Micall1 – MICAL-like protein 1, Rattus norvegicus

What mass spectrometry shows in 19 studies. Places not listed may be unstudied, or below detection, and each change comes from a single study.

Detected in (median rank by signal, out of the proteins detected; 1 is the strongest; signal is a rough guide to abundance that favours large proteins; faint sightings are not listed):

- spinal cord  #1900 of 6200 (3 studies, 1100 to 2900)
- heart  #1900 of 4300 (6 studies, 1200 to 2700)
- lateral septum  #1800 of 3800 (1 study)
- cardiomyocytes  #2300 of 4700 (2 studies, 1900 to 2700)
- left ventricle  #2500 of 5400 (1 study)
- right ventricle  #2600 of 5300 (1 study)
- left atrium  #2900 of 5600 (1 study)
- heart left ventricle  #2400 of 3900 (1 study)
- neurointermediate lobe of pituitary  #3400 of 7400 (2 studies, 2100 to 4700)
- right atrium  #3000 of 5700 (1 study)
- NR8383 cells  #3500 of 6000 (1 study)
- INS-1E cells  #6900 of 10000 (1 study)

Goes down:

- neonatal rat ventricular myocytes in culture; Tbx18 transduction vs GFP transduction: 1.3-fold (n=5)

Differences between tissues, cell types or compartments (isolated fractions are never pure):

- Rattus norvegicus INS-1E cells; cytoplasm vs total lysate: 2.8-fold higher (n=3)